**Glucan endo-1,3-beta-glucosidase B (Q01413) in Solanum lycopersicum**

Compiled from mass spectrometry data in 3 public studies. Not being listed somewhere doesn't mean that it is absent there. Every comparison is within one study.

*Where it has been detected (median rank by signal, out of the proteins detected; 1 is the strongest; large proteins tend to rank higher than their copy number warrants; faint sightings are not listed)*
- xylem sap (Solanum lycopersicum with Fusarium oxysporum)  rank 92 of 360 (1 study)
- xylem sap  rank 120 of 300 (1 study)

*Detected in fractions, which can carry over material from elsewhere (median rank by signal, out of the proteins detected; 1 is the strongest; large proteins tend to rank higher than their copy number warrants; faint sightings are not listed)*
- leaf, apoplast  rank 57 of 520 (1 study)
- xylem sap  rank 110 of 810 (1 study)

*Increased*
- xylem sap of hydroponically grown tomato plants | 300 µM MnCl2 vs 4.6 µM MnCl2 (8 days) | 210× (n=6)